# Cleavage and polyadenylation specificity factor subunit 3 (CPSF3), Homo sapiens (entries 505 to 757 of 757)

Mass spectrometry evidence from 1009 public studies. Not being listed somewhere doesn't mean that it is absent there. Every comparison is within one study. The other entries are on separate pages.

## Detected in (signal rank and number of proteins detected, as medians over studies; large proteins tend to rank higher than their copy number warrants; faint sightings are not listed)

• RPE1 cells  no. 2400 of 4600 (3 studies, 2000 to 2700)
• umbilical vein endothelial cells  no. 2700 of 5900 (3 studies, 2200 to 2900)
• LM3 cells  no. 2600 of 5300 (1 study)
• HaCaT cells (Homo sapiens with Human alphaherpesvirus 1)  no. 2700 of 5800 (1 study)
• frontal lobe  no. 2000 of 3000 (1 study)
• UPMM2 cells  no. 2000 of 3000 (1 study)
• endometrium  no. 2300 of 4000 (1 study)
• melanoma  no. 3100 of 7300 (3 studies, 2100 to 3700)
• H4 neuroglioma cells  no. 2100 of 3500 (1 study)
• liver  no. 2900 of 6200 (4 studies, 2000 to 3600)
• MRC-5 cells  no. 2500 of 4700 (2 studies, 1600 to 3400)
• hepatic stellate cells  no. 2900 of 6400 (1 study)
• HCC1937 cells  no. 2300 of 4100 (1 study)
• foreskin fibroblasts  no. 3100 of 7200 (1 study)
• midbrain organoids  no. 2900 of 6300 (1 study)
• keratinocytes  no. 2400 of 4200 (4 studies, 1600 to 3000)
• HGEK-16 gingival keratinocytes  no. 2100 of 3100 (1 study)
• jejunal enteroids  no. 3000 of 6700 (1 study)
• epidermis of skin equivalent  no. 2200 of 3700 (1 study)
• breast  no. 3000 of 6600 (2 studies, 2400 to 3600)
• microglia  no. 3200 of 7200 (1 study)
• mesenchymal stem cells  no. 3100 of 6900 (2 studies, 2500 to 3700)
• testis  no. 2800 of 5700 (1 study)
• dental pulp stem cells  no. 2500 of 4400 (1 study)
• granulosa cells  no. 2900 of 5700 (1 study)
• mature monocyte-derived dendritic cells  no. 2300 of 3800 (1 study)
• lung tumor  no. 2800 of 5700 (4 studies, 1900 to 3700)
• intestinal organoid monolayers (Homo sapiens with microbial community)  no. 3000 of 6300 (1 study)
• stem cell-derived islets  no. 2600 of 4700 (1 study)
• AML blasts  no. 2900 of 5800 (2 studies, 1400 to 4400)
• iPSC-derived macrophages  no. 3200 of 7200 (2 studies, 2900 to 3600)
• blood neutrophils  no. 2500 of 4400 (4 studies, 1700 to 2700)
• valve interstitial cells  no. 3300 of 7600 (1 study)
• BeWo b30 cells  no. 2400 of 4000 (1 study)
• monocyte-derived macrophages  no. 2900 of 5800 (4 studies, 2600 to 3900)
• blastocyst  no. 2900 of 5800 (1 study)
• OKF6/TERT1 cells  no. 2500 of 4100 (1 study)
• tonsil  no. 2700 of 5000 (1 study)
• colon mucosa  no. 2600 of 4600 (2 studies, 2400 to 2800)
• hepatocytes  no. 2800 of 5200 (2 studies, 2500 to 3100)
• skin organoid epidermis  no. 3300 of 7100 (1 study)
• mature monocyte-derived dendritic cells (Homo sapiens with human herpesvirus 1)  no. 2400 of 3800 (1 study)
• HK-2 cells (Homo sapiens with Severe acute respiratory syndrome coronavirus 2)  no. 2600 of 4300 (1 study)
• pluripotent stem cell-derived neurons  no. 2500 of 4100 (1 study)
• BT40 cells  no. 2700 of 4600 (1 study)
• ovarian carcinoma  no. 2600 of 4400 (1 study)
• EBC-1 cells  no. 3300 of 7100 (1 study)
• organotypic epidermis  no. 3300 of 6700 (1 study)
• liver metastasis  no. 3400 of 7000 (1 study)
• skull bone marrow  no. 2600 of 4300 (1 study)
• cholangiocytes  no. 3500 of 7500 (1 study)
• 2-cell embryo  no. 3200 of 6100 (1 study)
• synovial membrane  no. 3400 of 7000 (1 study)
• nasal epithelium ALI culture  no. 2700 of 4300 (1 study)
• esophagus  no. 3100 of 5900 (2 studies, 2900 to 3400)
• bronchial epithelial cells  no. 3000 of 5500 (1 study)
• colorectal adenoma  no. 3000 of 5200 (2 studies, 2400 to 3600)
• KURAMOCHI cells  no. 2900 of 5100 (1 study)
• platelets  no. 2500 of 3800 (2 studies, 2300 to 2800)
• pancreatic tumor  no. 3800 of 8200 (2 studies, 3300 to 4200)
• nasal epithelium ALI culture (Homo sapiens with Severe acute respiratory syndrome coronavirus 2)  no. 2700 of 4300 (1 study)
• MDA-MB-415 cells  no. 2700 of 4000 (1 study)
• pelvis  no. 3100 of 5400 (1 study)
• monocyte-derived mature dendritic cells  no. 2600 of 3900 (1 study)
• K029A cells  no. 3400 of 6600 (1 study)
• colon  no. 2800 of 4400 (4 studies, 1700 to 3700)
• monocyte-derived mature dendritic cells (Homo sapiens with Human alphaherpesvirus 1)  no. 2600 of 3900 (1 study)
• heart left ventricle  no. 3500 of 6800 (2 studies, 2500 to 4500)
• cerebellum  no. 2700 of 3900 (1 study)
• monocyte-derived mature dendritic cells (Homo sapiens with Human alphaherpesvirus 2)  no. 2600 of 3800 (1 study)
• HFFF-TERT fibroblasts (Homo sapiens with human cytomegalovirus)  no. 3300 of 5800 (1 study)
• iPSC-derived midbrain dopaminergic neurons  no. 3500 of 6800 (2 studies, 3300 to 3800)
• metastatic pancreatic ductal adenocarcinoma tumor  no. 3600 of 7000 (1 study)
• MRC-5 cells (Homo sapiens with Simian adenovirus Y25 with Severe acute respiratory syndrome coronavirus 2)  no. 3300 of 5900 (1 study)
• prostate cancer organoids  no. 3600 of 7100 (1 study)
• kidney cortex  no. 3400 of 6200 (1 study)
• dermal fibroblasts  no. 3300 of 5800 (6 studies, 1800 to 4000)
• oral squamous cell carcinoma  no. 3000 of 4600 (1 study)
• exocrine pancreas parenchyma  no. 3400 of 5900 (1 study)
• transplanted colon organoids  no. 3000 of 4700 (1 study)
• bronchial epithelial cells (Homo sapiens with Severe acute respiratory syndrome coronavirus 2)  no. 3200 of 5400 (1 study)
• bronchial epithelial cells (Homo sapiens with Severe acute respiratory syndrome-related coronavirus)  no. 3300 of 5400 (1 study)
• jejunal mucosa  no. 3600 of 6400 (1 study)
• jejunal enterocytes  no. 3500 of 6200 (1 study)
• lung microvascular endothelial cells  no. 3100 of 4600 (1 study)
• germinal vesicle oocytes  no. 3600 of 6000 (1 study)
• aortic smooth muscle cells  no. 3300 of 5300 (1 study)
• kidney tubulointerstitium  no. 3800 of 6800 (1 study)
• HFFF2 cells (Homo sapiens with Human betaherpesvirus 5)  no. 3800 of 6800 (1 study)
• head and neck squamous cell carcinoma tumor  no. 4500 of 9200 (1 study)
• bronchoalveolar lavage fluid  no. 3200 of 4600 (1 study)
• kidney  no. 3900 of 6400 (1 study)
• myocardium  no. 3800 of 6000 (1 study)
• vertebra  no. 3700 of 5700 (1 study)
• cultured adipocytes  no. 3900 of 6000 (1 study)
• substantia nigra  no. 3600 of 5200 (1 study)
• pancreatic stroma  no. 3700 of 5300 (1 study)
• prefrontal cortex  no. 4700 of 8500 (1 study)
• thoracic aorta  no. 4300 of 6800 (1 study)
• colon goblet cells  no. 4400 of 6800 (1 study)
• pancreatic neuroendocrine neoplasm  no. 4500 of 7000 (1 study)
• HFFF2 cells  no. 4500 of 6700 (1 study)
• LX-2 cells  no. 4700 of 7300 (2 studies, 4400 to 5000)
• IMR-90 cells  no. 4800 of 7500 (1 study)

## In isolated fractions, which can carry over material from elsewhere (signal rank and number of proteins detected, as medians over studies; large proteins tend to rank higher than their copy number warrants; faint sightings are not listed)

• HEK293F cells, nucleus  no. 380 of 5100 (1 study)
• HEK293 cells, chromatin  no. 430 of 4500 (1 study)
• RPE1 cells, chromatin  no. 450 of 4600 (1 study)
• U2OS cells, chromatin  no. 470 of 3600 (2 studies, 440 to 500)
• Jurkat cells, extracellular vesicles  no. 610 of 4600 (1 study)
• REH cells, nucleus  no. 340 of 1400 (1 study)
• HCT116 cells, nucleus  no. 480 of 2700 (3 studies, 270 to 980)
• KBM-7 cells, chromatin  no. 550 of 3200 (1 study)
• HAP1 cells, nucleus  no. 480 of 2400 (1 study)
• Huh7 cells, nucleus  no. 680 of 4200 (1 study)
• HEK293 cells, Sarkosyl-soluble fraction  no. 620 of 3300 (1 study)
• foreskin fibroblasts, nucleus  no. 850 of 4500 (1 study)
• AMO-1 cells, cell surface  no. 740 of 3300 (1 study)
• BEAS-2B cells, nucleus  no. 780 of 3600 (1 study)
• U2OS cells, nucleus  no. 720 of 3100 (1 study)
• rhabdomyosarcoma cells, membranes  no. 890 of 4500 (1 study)
• PC-3 cells, membranes  no. 960 of 4600 (1 study)
• naive pluripotent stem cells, chromatin  no. 1100 of 5600 (1 study)
• HEK293 cells, nucleoplasm  no. 1000 of 3700 (2 studies, 890 to 1100)
• SU-DHL-5 cells, chromatin  no. 1000 of 3400 (1 study)
• MDA-MB-231 cells, nucleus  no. 1200 of 4600 (1 study)
• BLaER1 cells, chromatin  no. 1300 of 4800 (1 study)
• fibroblasts, nucleus  no. 1500 of 6600 (1 study)
• fibroblasts, nucleus (Homo sapiens with Murine respirovirus)  no. 1600 of 6600 (1 study)
• engineered vascular tissue, ECM-enriched extract (guanidine)  no. 1800 of 7800 (1 study)
• K562 cells, NP-40-soluble fraction  no. 1600 of 5400 (1 study)
• HEK293T cells, microsomes  no. 1800 of 6400 (1 study)
• HEK293F cells, cytoplasm  no. 1700 of 5700 (1 study)

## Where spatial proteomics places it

• nucleus  U2OS cells, NCI-H2009 cells, HEK293 cells, SGBS adipocytes, SGBS preadipocytes, iNeurons

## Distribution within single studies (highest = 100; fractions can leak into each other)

• induced pluripotent stem cells 100, embryoid bodies 92, foreskin fibroblasts 50
• EBV B lymphoblastoid cells cell surface 100, RS4;11 cells cell surface 68, BEL-1 cells cell surface 59, REH cells cell surface 40, down to SUP-B15 cells cell surface 24
• induced pluripotent stem cells 100, iPSC-derived endothelial cells 32, HUVEC 26
• HCT116 cells 100, HEK293T cells 93, U2OS cells 82, RPE1 cells 58
• HLF cells 100, HLE cells 95, PH5CH hepatocytes 83, SNU-182 cells 82, down to HuH-6 cells 47
• NCI-H2030 cells 100, K562 cells 82, SK-MEL-2 cells 81, Jurkat cells 72, down to BLM cells 26
• MIA PaCa-2 cells 100, SW1990 cells 93, Panc 10.05 cells 88, HPAC cells 71, down to PANC-1 cells 50
• HLF cells 100, PH5CH-LTm cells 96, HLE cells 95, PH5CM-LTb1 cells 85, down to Huh-6 cells 47
• NIH:OVCAR-3 cells 100, A2780 cells 100, IGROV1 cells 99, ES-2 cells 97, down to KURAMOCHI cells 42

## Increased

• paraquat (100 µM, 24 h) vs untreated [primary human brain microvascular endothelial cells]: 3-fold (n=3)
• colorectal adenocarcinoma vs matched benign colonic mucosa [colorectal adenocarcinoma tissue of colorectal cancer patients vs colonic mucosa of colorectal cancer patients]: 1.8-fold (n=15)
• ATP5MG-tFT expression vs no fusion protein [human HEK293 Flp-In T-REx cells]: quantified only in ATP5MG-tFT (n=4)
• cysteine-free medium vs complete medium (24 h) [human HEK293T cells]: 1.5-fold (n=4)
• MG132 vs DMSO in complete medium [human HEK293T cells]: 1.6-fold (n=4)
• MG132 vs DMSO in cysteine-free medium [human HEK293T cells]: 1.7-fold (n=4)
• iPSC 201B7 vs parental dermal fibroblasts [human induced pluripotent stem cells 201B7 vs human dermal fibroblasts HDF1388 in culture]: 3.3-fold (n=3)
• hepatocellular carcinoma tumor vs adjacent non-tumor tissue [liver tissue from patients with hepatocellular carcinoma]: 3.2-fold (n=124)
• day 10 vs day 1 of differentiation, without IGF1 [primary human myotubes differentiated in culture from skeletal muscle myoblasts in serum-free medium]: 2.3-fold (n=4)
• day 10 vs day 1 of differentiation, with IGF1 [primary human myotubes differentiated in culture from skeletal muscle myoblasts in serum-free medium]: 2.8-fold (n=4)
• 48 h after enzymatic dissociation vs undissociated monolayer [human induced pluripotent stem cell-derived retinal pigment epithelium monolayers]: 1.8-fold (n=3)
• TNF plus Smac mimetic plus IDN-6556 (3 h) vs untreated [culture supernatant of human U937 cells]: 1.9-fold (n=4)

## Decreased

• bleomycin (60 ug/mL, 72 h) vs DMSO control [human A549 lung adenocarcinoma cells]: 1.5-fold (n=5)
• day 120 vs day 0 of differentiation [human cerebral organoids derived from stem cells]: 1.5-fold (n=4)
• cortical organoids (IDMA medium) vs undifferentiated iPSCs [10-week cortical organoids differentiated from human induced pluripotent stem cells vs human induced pluripotent stem cells (UCLiOO017-A-1 line)]: 3.3-fold (n=3)
• cortical organoids (BrainPhys medium) vs undifferentiated iPSCs [10-week cortical organoids differentiated from human induced pluripotent stem cells vs human induced pluripotent stem cells (UCLiOO017-A-1 line)]: 3.4-fold (n=3)
• 90 days of differentiation vs undifferentiated stem cells [human neocortex-derived neuroepithelial stem cell cultures]: 1.7-fold (n=3)
• day 12 of hepatogenic differentiation vs day 0 undifferentiated [human induced pluripotent stem cells undergoing hepatogenic differentiation]: 2.3-fold (n=4)
• simvastatin (25 µM, 48 h) vs vehicle control [human HepG2 cells]: 2.4-fold (n=3, technical repeats)
• day 7 vs day 0 of differentiation [human imBMEP-A immortalized bone marrow erythroid progenitor cells]: 3-fold (n=8)
• Inflachromene (5 days) vs untreated [proliferative early-passage human IMR90 lung fibroblasts]: 1.6-fold (n=3)
• Ngn2-induced neurons (18 days) vs hiPSCs [human hiPSC-derived Ngn2-induced neurons vs human hiPSCs]: 3.5-fold (n=2)
• day 8 vs day 0 of neuronal differentiation [H9 human embryonic stem cells differentiating into induced neurons by NGN2 induction]: 1.4-fold (n=2)
• day 10 vs day 0 of neuronal differentiation [H9 human embryonic stem cells differentiating into induced neurons by NGN2 induction]: 1.5-fold (n=2)
• day 12 vs day 0 of neuronal differentiation [H9 human embryonic stem cells differentiating into induced neurons by NGN2 induction]: 1.5-fold (n=2)
• 9 days of differentiation vs undifferentiated iPSCs [human iPSC-derived NGN2-induced glial-free excitatory neurons (igNeurons) differentiated from iPSCs]: 2.9-fold (n=3)
• day 40 neurons vs undifferentiated iPSCs [human iPSC-derived NGN2-induced glial-free excitatory neurons (igNeurons) differentiated from iPSCs]: 7-fold (n=3)
• day 7 of neuronal induction vs undifferentiated iPSCs [human iPSC-derived cells carrying doxycycline-inducible NGN2, cultured feeder-free]: 2-fold (n=3)
• day 14 of neuronal induction vs undifferentiated iPSCs [human iPSC-derived cells carrying doxycycline-inducible NGN2, cultured feeder-free]: 2.2-fold (n=3)
• day 60 vs day 5 of maturation, wild type [human iPSC-derived cardiomyocytes]: 3.1-fold (n=3)
• day 60 vs day 5 of maturation, cTnC D65A mutant [human iPSC-derived cardiomyocytes]: 3.6-fold (n=3)
• iPSC-derived endothelial cells (day 21) vs undifferentiated iPSCs [human iPSC-derived endothelial cells vs human induced pluripotent stem cells]: 2.8-fold (n=3)
• day 17 of differentiation vs day 0 [human induced pluripotent stem cells differentiated into keratinocytes in culture]: 2-fold (n=5)
• day 7 of neuronal differentiation vs undifferentiated iPSCs [human KOLF2.1J iPSCs differentiated into neurons in culture]: 2.7-fold (n=5)
• day 10 of neuronal differentiation vs undifferentiated iPSCs [human KOLF2.1J iPSCs differentiated into neurons in culture]: 3.7-fold (n=5)
• day 14 of neuronal differentiation vs undifferentiated iPSCs [human KOLF2.1J iPSCs differentiated into neurons in culture]: 4.9-fold (n=5)
• day 21 of neuronal differentiation vs undifferentiated iPSCs [human KOLF2.1J iPSCs differentiated into neurons in culture]: 5.1-fold (n=5)
• day 28 of neuronal differentiation vs undifferentiated iPSCs [human KOLF2.1J iPSCs differentiated into neurons in culture]: 7.1-fold (n=5)
• day 4 of differentiation vs day 0 iPSCs [human Ff-I01 iPSCs differentiated into hepatocyte-like cells in 2D culture]: 1.9-fold (n=2)
• day 11 of differentiation vs day 0 iPSCs [human Ff-I01 iPSCs differentiated into hepatocyte-like cells in 2D culture]: 1.5-fold (n=3)
• day 13 of differentiation vs day 0 iPSCs [human Ff-I01 iPSCs differentiated into hepatocyte-like cells in 2D culture]: 1.7-fold (n=3)
• day 17 of differentiation vs day 0 iPSCs [human Ff-I01 iPSCs differentiated into hepatocyte-like cells in 2D culture]: 1.9-fold (n=2)
• day 21 of differentiation vs day 0 iPSCs [human Ff-I01 iPSCs differentiated into hepatocyte-like cells in 2D culture]: 2.8-fold (n=3)
• apical-out suspension culture vs Matrigel culture, both in differentiation medium for 6 days [human jejunal enteroids derived from adult stem cells]: 2.1-fold (n=4)
• ATP6V1E1 knockdown vs non-targeting control [lysosomes isolated by Lyso-IP from human K562 CRISPRi cells (total lysosomal extract)]: 1.6-fold (n=3)
• day 15 of differentiation vs day 0, wild type [human LUHMES cells differentiated towards neurons in culture]: 1.9-fold (n=3)
• palbociclib (7 days) vs DMSO, in serum-containing medium [human MDA-MB-231 breast cancer cells]: 1.8-fold (n=2)
• palbociclib (7 days) vs DMSO, serum-free medium for the last 24 h [human MDA-MB-231 breast cancer cells]: 1.6-fold (n=3)
• neural progenitor cells vs pluripotent stem cells [neural progenitor cells differentiated from human induced pluripotent stem cells vs human induced pluripotent stem cells]: 2.5-fold (n=6)
• wheldone (1 µM, 24 h) vs DMSO [human OV231 ovarian cancer cells]: 1.6-fold (n=3)
• day 59 duct-like organoids vs day 13 pancreatic progenitors [pancreatic cells differentiated in vitro from human embryonic stem cell line HUES8]: 1.3-fold (n=3)
• 5 uM brequinar (7 days) vs DMSO [human PaTu-8902 pancreatic cancer cells]: 1.3-fold (n=3)
• day 3 vs day 0 of neuronal induction, 2D culture [human ReNcell neural stem cells differentiated into neurons]: 1.6-fold (n=2)
• day 8 vs day 0 of neuronal induction, 2D culture [human ReNcell neural stem cells differentiated into neurons]: 1.8-fold (n=2)
• day 18 vs day 0 of neuronal induction, 2D culture [human ReNcell neural stem cells differentiated into neurons]: 2.1-fold (n=2)
• retinoic acid (7 days) vs vehicle [human SH-SY5Y neuroblastoma cells]: 1.5-fold (n=3)
• FT671 vs DMSO, undifferentiated [human SH-SY5Y neuroblastoma cells]: 1.5-fold (n=3)
• 1 mM glyoxal (48 h) vs untreated [primary human umbilical vein endothelial cells (HUVEC)]: 1.8-fold (n=4)
• aging vs control [human WI-38 fibroblast cells]: 2-fold

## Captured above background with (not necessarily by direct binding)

• HA-SARS-CoV ORF9b pull-down vs control pull-down [anti-HA pull-downs from human A549 cells expressing HA-tagged viral proteins]: 3.2-fold (n=4)
• GFP-ERCC1 R156W pull-down vs GFP alone, untreated [anti-GFP pull-downs from human ERCC1-deficient cells expressing GFP constructs]: 2.3-fold (n=4)
• DHX15 pull-down vs control IgG [immunoprecipitates from cultured human cells carrying a control Renilla sgRNA]: 2.6-fold (n=3)
• SpCas9-Flag pull-down vs negative control pull-down [anti-FLAG pull-downs from human DU145 cells]: quantified only in SpCas9-Flag (n=3)
• BirA*-GR pull-down vs BirA* alone, both vehicle-treated [BioID streptavidin pull-downs of BirA*-GR from human Flp-In T-REx 293 cells vs streptavidin pull-downs of BirA* control from human Flp-In T-REx 293 cells]: 3.1-fold (n=2)
• anti-FLAG (FLAG-TCF7L1) pull-down vs IgG control [chromatin immunoprecipitates from doxycycline-induced human H9-TCF7L1 embryonic stem cells]: quantified only in FLAG-TCF7L1 (n=3)
• RBM42-APEX2 pull-down vs parental control without APEX2, untreated [streptavidin pull-downs of biotinylated nuclear proteins from human HCT116 cells]: 2.5-fold (n=3)
• RBM42-APEX2 pull-down vs parental control without APEX2, both etoposide-treated [streptavidin pull-downs of biotinylated nuclear proteins from human HCT116 cells]: 2.8-fold (n=3)
• GFP-METTL9 pull-down vs GFP alone [GFP-Trap pull-downs from human HEK-293 T-REx Flp-In cells]: 4.9-fold (n=3)
• full-length RNPS1-TurboID vs NLS-TurboID control [streptavidin pull-downs of biotinylated proteins from human HEK293 Flp-In T-REx cells expressing FLAG-TurboID constructs]: quantified only in RNPS1 full-length (n=4)
• RNPS1 C-terminal deletion-TurboID vs NLS-TurboID control [streptavidin pull-downs of biotinylated proteins from human HEK293 Flp-In T-REx cells expressing FLAG-TurboID constructs]: quantified only in RNPS1 DelC (n=4)
• BmTyr with Cu labeling vs untransfected [human HEK293T cells, nucleus proximity-labeling samples]: 8.4-fold (n=3)
• TwinStrep-AMPK alpha1 pull-down vs vector control pull-down [Strep affinity pull-downs from human HEK293T cells]: 4.3-fold (n=3)
• wild-type eGFP-FUS co-IP vs FLAG-eGFP control co-IP [anti-GFP co-IPs from human HEK293T cells expressing eGFP-tagged proteins]: 5.4-fold (n=3)
• P525L eGFP-FUS co-IP vs FLAG-eGFP control co-IP [anti-GFP co-IPs from human HEK293T cells expressing eGFP-tagged proteins]: 6.6-fold (n=3)
• PSMC2-BirA* pull-down vs BirA* alone [streptavidin pull-downs from human HEK293T (Flp-In T-REx 293) cells with tetracycline-induced expression of the biotin ligase BirA*, grown with biotin]: 6.1-fold (n=4)
• HA-NS1 (F103/M106, G184) pull-down vs untransfected control [anti-HA pull-downs from human HEK293T cells]: 130-fold (n=4)
• full-length HA-NS1 (PR8, S103/I106, G184) pull-down vs untransfected control [anti-HA pull-downs from human HEK293T cells]: 15-fold (n=4)
• full-length HA-NS1 (F103/M106, G184) pull-down vs untransfected control [anti-HA pull-downs from human HEK293T cells]: 120-fold (n=4)
• HA-tagged IGF2BP2 pull-down vs empty-vector control pull-down, mock-infected [anti-HA pull-downs from human Huh7.5 hepatoma cells]: quantified only in IGF2BP2 mock (n=5)
• HA-tagged IGF2BP2 pull-down vs empty-vector control pull-down, Zika virus-infected [anti-HA pull-downs from human Huh7.5 hepatoma cells]: quantified only in IGF2BP2 ZIKV (n=5)
• PRPF6 pull-down vs no-antibody control [immunoprecipitates from iPSC-derived human neural stem cells (day 15)]: quantified only in PRPF6 IP (n=4)
• MYB ChIP vs IgG ChIP, both DMSO-treated [ChIP pull-downs of crosslinked chromatin from human Jurkat cells]: 2.5-fold (n=4)
• MYB ChIP vs IgG ChIP, both dTAG-treated [ChIP pull-downs of crosslinked chromatin from human Jurkat cells]: 2.1-fold (n=4)
• BirA-TAZ pull-down vs BirA empty [streptavidin BioID pull-downs from human LX-2 hepatic stellate cells]: 2.4-fold (n=3)
• anti-ER pull-down vs rabbit IgG, both Nutlin-treated [RIME pull-downs from human MCF7 cells]: 2.2-fold (n=4)
• CXXC1 pull-down vs IgG control [anti-IgG, anti-CXXC1 and anti-SETD1 immunoprecipitations from human multiple myeloma cells]: 8.5-fold (n=4)
• anti-PCGF6 pull-down vs rabbit IgG, DMSO-treated cells [RIME pull-downs from human OCI-Ly7 lymphoma cells]: 2.3-fold (n=4)
• HA-FLAG-CCNF pull-down vs HA-FLAG-TBC1D7 pull-down [anti-HA pull-downs from human SH-SY5Y cells stably expressing HA-FLAG-tagged proteins]: quantified only in CCNF bait (n=3)
• HA-RPB3 pull-down vs untagged control pull-down [anti-HA pull-downs of the chromatin fraction from human U2OS SPT6-AID cells]: quantified only in HA-RPB3 control (n=3)

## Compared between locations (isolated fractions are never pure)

• embryonal carcinoma cells vs foreskin fibroblasts [Homo sapiens]: quantified only in EC cells (n=3)
• nucleus vs cytosol, resting cells [Homo sapiens CD4+ T cells]: 4-fold higher (n=3)
• isolated cerebral vessels vs bulk cortical tissue [cortical brain tissue of healthy adult humans]: 7.6-fold higher (n=4)
• nucleus vs cytoplasm in mock-infected cells [Homo sapiens cultured cells]: 10-fold higher (n=4)
• embryonic stem cells vs foreskin fibroblasts [Homo sapiens]: quantified only in hESCs (n=3)
• fibroblasts vs iPSCs [Homo sapiens]: 2-fold lower (n=3)
• foreskin fibroblasts vs H9 embryonic stem cells [Homo sapiens]: 1.5-fold lower (n=3)
• nuclear vs cytoplasmic fraction, mock-infected [Homo sapiens foreskin fibroblasts]: 13-fold higher (n=3)
• nuclear fraction vs cytoplasmic fraction [Homo sapiens HEK293F cells]: 7.5-fold higher (n=4)
• microsomes vs cell lysate [human HEK293T cells expressing cleavable epitope-tagged SEC61b]: 1.3-fold lower (n=3)
• HT-29 cells vs iPSCs [Homo sapiens]: 1.3-fold lower (n=3)
• Huh-7 Lunet hepatoma cells vs HEK293 cells [Homo sapiens]: 1.8-fold lower (n=4)
• HUVECs vs iPSCs [Homo sapiens]: 3.3-fold lower (n=3)
• neurites vs somata, wild-type ZNF804A [Homo sapiens iPSC-derived cortical neurons]: 2.2-fold lower (n=5)
• KURAMOCHI vs OVSAHO cells [Homo sapiens]: 1.7-fold lower (n=6)
• KURAMOCHI vs NIHOVCAR3 cells [Homo sapiens]: 2.4-fold lower (n=6)
• KURAMOCHI vs CAOV3 cells [Homo sapiens]: 1.5-fold lower (n=6)
• CD44-negative GLAST-negative oligodendrocyte-like cells vs CD44-positive GLAST-positive astrocyte-like cells [sorted cells of the IDH1-mutant astrocytoma-derived line LGG275 after growth factor withdrawal]: 1.7-fold higher (n=3)
• nucleus vs whole cell input [human neural stem cells]: 1.6-fold higher (n=4)
• skull vs pelvis [Homo sapiens]: 1.6-fold lower (n=15)

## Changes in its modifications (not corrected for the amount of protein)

• K487 ubiquitination (diGly remnant on lysine) (Q9UKF6): CCNF knockout vs wild type [human SH-SY5Y cells]: 2.2-fold lower (n=4)
• S482 phosphorylation (Q9UKF6): additional 10% serum (10 min) vs untreated [human SU-DHL-4 cells]: 51-fold higher (n=4)